# Cricetulus griseus Mitofusin-2 (Mfn2) [G3IIE6]

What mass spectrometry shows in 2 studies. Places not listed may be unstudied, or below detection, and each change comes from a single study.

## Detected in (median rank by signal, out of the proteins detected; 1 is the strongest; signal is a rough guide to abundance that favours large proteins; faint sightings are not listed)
• CHO-K1GS cells; rank 920 of 4700 (1 study)
• CHO-K1 cells; rank 2200 of 5000 (2 studies, 1400 to 3000)

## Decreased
• stationary phase (168 h) vs exponential growth phase (96 h) [non-antibody-producing CHO-K1GS cells grown in shake-flask culture]: 1.7x (n=4)